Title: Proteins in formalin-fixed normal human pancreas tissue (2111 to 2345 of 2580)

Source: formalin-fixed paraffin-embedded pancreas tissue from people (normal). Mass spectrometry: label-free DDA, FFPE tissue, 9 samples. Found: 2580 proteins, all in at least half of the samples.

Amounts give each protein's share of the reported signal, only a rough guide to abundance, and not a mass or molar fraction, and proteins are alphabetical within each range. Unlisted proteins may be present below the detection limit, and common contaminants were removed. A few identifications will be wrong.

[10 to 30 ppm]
  AARS2
  AARSD1
  ABHD12
  ACTR10
  ADPGK
  ADRM1
  AGK
  AGO2
  AGPS
  AHNAK2
  AKAP12
  ALCAM
  ANP32E
  AP1S1
  APIP
  AQP1
  ARHGEF1
  ARHGEF10L
  ARPC5
  ARPC5L
  ASPN
  ATL2
  ATP1B3
  ATP6V1D
  AZU1
  BDH1
  BROX
  C4BPA
  C5
  C8orf82
  CA12
  CACYBP
  CAMK1D
  CAVIN2
  CCS
  CHMP2B
  CKMT1A
  CLPTM1L
  CLYBL
  COG2
  COG3
  COPS7B
  CORO7
  CPD
  CPSF7
  CSNK2A2
  CTBP2
  CTNNBL1
  CTSH
  CUL5
  CYB561
  DDX23
  DES
  DNAJA2
  DNAJC1
  DNM1L
  DPY30
  DUT
  DYNLRB1/DYNLRB2
  EIF2AK2
  EPN1
  EPS8L2
  FAM114A2
  FAM136A
  FCSK
  FEN1
  FLOT2
  FNTA
  FTO
  FUCA1
  FYCO1
  GALK2
  GALT
  GGACT
  GLTP
  GLYR1
  GNAQ
  GNL1
  GOLGA2
  GOLM2
  GPR89B/GPR89A
  GTF3C4
  GUSB
  GYS1
  HBG2
  HDAC6
  HDDC2
  HKDC1
  HLA-DRB1
  HMBS
  HTRA2
  IAH1
  IFI30
  IGFBP7
  INTS3
  IRF2BP2
  IRGQ
  KBTBD11
  KIAA1033
  KPNA4
  LAMA4
  LSM7
  LXN
  MAP2K3
  MAP7
  MAPK9
  MGAT1
  MKRN2
  MLYCD
  MON2
  MRPL18
  MRPL22
  MRPL3
  MRPL38
  MRPL41
  MRPL46
  MRPS23
  MRPS25
  MRPS34
  MRPS5
  MRPS9
  MSRA
  MTMR12
  MYEF2
  MYO18A
  NBAS
  NCBP1
  ND1
  NDUFA11
  NDUFB5
  NEK9
  NLN
  NPEPL1
  NSUN2
  NUDCD2
  NUDT19
  NUP210
  NUP35
  OSTF1
  PAIP1
  PCSK1N
  PCYT2
  PDHX
  PDXP
  PEA15
  PFKP
  PGAM5
  PHYHD1
  PIK3AP1
  PIN1
  PITPNA
  PLD3
  PLRG1
  PLXNB2
  POLR1C
  PON2
  POSTN
  PPM1A
  PPP1R12A
  PPP2R1B
  PPP6C
  PRPF40A
  PRPF6
  PSMD10
  PSPH
  PTPN1
  PTPN11
  PYCR3
  PYGL
  RAB13
  RAB3GAP2
  RAB5A
  RAB8B
  RABGGTA
  RAVER1
  RBMXL1
  RHOT1
  RNASET2
  RNF213
  RPA3
  RPE
  RPRD1B
  SDHC
  SDHD
  SELENOF
  SF3A2
  SHMT1
  SIGMAR1
  SLC38A5
  SLTM
  SNF8
  SPATS2L
  SRRM1
  SRSF11
  STAT6
  STK24
  STXBP3
  STXBP5
  SULT1A1/SULT1A2
  SUMO2/SUMO4/SUMO3
  SUOX
  SYTL1
  TCEA3
  TESC
  THNSL1
  TIPRL
  TMCO1
  TMED1
  TMEM70
  TMLHE
  TNC
  TOP1
  TP53RK
  TPD52L1
  TPRKB
  TSPO
  UBE2Z
  UBE4A
  UBLCP1
  UBXN1
  UFD1
  VASP
  VPS25
  VPS35L
  VPS45
  VPS53
  VWF
  WASF2
  WASHC5
  WDR18
  WDR77
  WDR82
  ZFR
  ZNF622
  ZRANB2